Title: A0A131XQ15, Putative translation elongation factor 2 in Ixodes ricinus

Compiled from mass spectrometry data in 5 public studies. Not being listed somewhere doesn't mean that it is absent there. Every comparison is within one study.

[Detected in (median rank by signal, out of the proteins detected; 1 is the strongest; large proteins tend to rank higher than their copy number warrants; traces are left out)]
midgut [rank 90 of 620 (4 studies, 39 to 300)]
hemocytes [rank 140 of 220 (1 study)]

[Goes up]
two days of feeding vs unfed [midgut of Ixodes ricinus nymphs]: 1.8x (n=3)
1 day of feeding vs unfed [midgut of adult female Ixodes ricinus ticks]: 2.1x (n=3)
3 days of feeding vs unfed [midgut of adult female Ixodes ricinus ticks]: 2x (n=3)
5 days of feeding vs unfed [midgut of adult female Ixodes ricinus ticks]: 1.8x (n=3)
4 days after detachment vs unfed [midgut of adult female Ixodes ricinus ticks]: 1.7x (n=3)
11 days after detachment vs unfed [midgut of adult female Ixodes ricinus ticks]: 2.2x (n=3)